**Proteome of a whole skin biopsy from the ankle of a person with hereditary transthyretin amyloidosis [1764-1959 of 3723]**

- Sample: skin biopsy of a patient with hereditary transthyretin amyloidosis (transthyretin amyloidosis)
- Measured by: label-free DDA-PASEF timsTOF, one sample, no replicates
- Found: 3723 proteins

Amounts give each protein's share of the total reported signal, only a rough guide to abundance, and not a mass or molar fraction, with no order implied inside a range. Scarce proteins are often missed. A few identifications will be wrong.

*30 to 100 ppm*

- ACP1
- ADSS2
- ANXA8
- AP1M1
- BCL2L13
- CAB39
- CASK
- CCDC6
- CDC42BPB
- CHMP5
- COPZ1
- DAG1
- DCD
- DEGS1
- DHRS7
- DPP7
- EIF2A
- EIF4G2
- ENTPD1
- EXOC3
- FARSA
- FECH
- FGL2
- GNA13
- GPT
- GSTT2
- GYS1
- HIP1
- HNMT
- HSPA12A
- IGHV5-51
- IGKV4-1
- ISOC1
- ITGA2
- LAMTOR3
- LASP1
- LMOD1
- LORICRIN
- MCTS1
- MPO
- MYCBP2
- NCCRP1
- NDUFA10
- NDUFAB1
- NECAP2
- NIT1
- NQO2
- NT5DC1
- NUP43
- PDAP1
- PDLIM4
- PFDN6
- PGM3
- PHPT1
- PKP3
- PLBD2
- PMEL
- PPME1
- PPT1
- PTGS1
- PTMS
- PTX3
- RAB6A
- RBM14
- RBP4
- RNASET2
- RPL35
- RPRD1B
- S100A8
- SCPEP1
- SEC24D
- SEC63
- SERPINB9
- SLC25A6
- SSRP1
- SWAP70
- SYPL1
- TARDBP
- TBL1XR1
- TGM5
- TM9SF4
- U2AF1L5
- UBR4
- UBTF
- UBXN1
- VAMP3
- VASP
- VPS29
- WASF2
- WDFY1
- WDR91
- YES1

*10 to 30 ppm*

- ABI1
- ACADSB
- ADSL
- AFG3L2
- AIMP2
- AP1G1
- AP3B1
- APOD
- ARF3
- ATOX1
- ATP5ME
- B4DLN1 – cDNA FLJ60124, highly similar to Mitochondrial dicarboxylate carrier
- BICD2
- BPNT1
- CARS1
- CCDC22
- CCDC47
- CCDC80
- CHCHD3
- CLTB
- COL5A3
- COMMD9
- CPSF6
- CSNK2B
- CYCS
- DIP2B
- DMD
- DNAJC8
- DUSP14
- DUSP3
- EIF2B1
- EIF4E
- ELOB
- ENDOU
- EPB41L1
- EPB41L3
- EWSR1
- EXOC8
- FLOT2
- GLRX3
- GMFB
- GMPR2
- GOLGB1
- GRB2
- HMOX1
- HSPH1
- IGHD
- IGHV4-34
- IRF2BP2
- KLC2
- METAP1
- MGST1
- MLEC
- MMUT
- NCK1
- NDUFA8
- NOL3
- NUP98
- OAT
- OPLAH
- PAK2
- PAXX
- PBXIP1
- PIP
- PITPNA
- PLAA
- PRPF6
- PSME3
- PTGDS
- PTPRZ1
- RAB5B
- RAD50
- RANBP9
- RAP1A
- RBM4
- RHOT1
- RNASE1
- RNASE4
- ROCK2
- RPL26
- RPS15A
- RUFY1
- SART3
- SCARA5
- SEC61A1
- SEL1L
- SNRPD1
- SORBS2
- SPRR1B
- STAM
- STAT5A
- TBC1D17
- TBCE
- THOP1
- THUMPD1
- TM9SF2
- TNPO2
- TNS2
- TRA2B
- TUFT1
- UBA6
- UBR1
- XPO7
- YKT6